**RNPEP Arginyl aminopeptidase, Felis catus**

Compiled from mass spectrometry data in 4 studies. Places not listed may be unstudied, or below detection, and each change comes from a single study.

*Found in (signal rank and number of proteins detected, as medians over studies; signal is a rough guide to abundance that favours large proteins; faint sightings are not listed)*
* renal medulla | no. 350 of 2400 (1 study)
* renal cortex | no. 400 of 2600 (1 study)
* oocytes | no. 570 of 3200 (1 study)
* connective tissue | no. 820 of 1800 (1 study)
* blood serum | no. 980 of 1600 (1 study)
* skeletal muscle | no. 1200 of 2100 (1 study)